Daphnia magna APZ42_018911 Clathrin heavy chain

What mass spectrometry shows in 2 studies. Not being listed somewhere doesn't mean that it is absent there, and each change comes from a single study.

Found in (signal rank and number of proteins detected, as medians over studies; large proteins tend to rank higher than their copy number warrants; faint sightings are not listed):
- whole organism [rank 96 of 2300 (1 study)]
- gut [rank 580 of 5000 (1 study)]
- whole body [rank 620 of 4400 (1 study)]